# ferric-chelate reductase (NADPH) (CAALFM_C700430WA), Candida albicans [A0A1D8PQM2]

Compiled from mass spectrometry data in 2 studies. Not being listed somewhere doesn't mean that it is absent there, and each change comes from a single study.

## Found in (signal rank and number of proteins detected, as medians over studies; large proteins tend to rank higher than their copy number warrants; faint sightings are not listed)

- cultured cells  no. 490 of 4300 (1 study)

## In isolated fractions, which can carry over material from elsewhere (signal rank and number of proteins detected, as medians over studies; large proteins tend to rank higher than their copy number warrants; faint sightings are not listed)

- cultured cells, mitochondria  no. 300 of 2000 (1 study)

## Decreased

- 60 min copper stress vs before copper, wild type [Candida albicans cells]: 1.9-fold (n=2)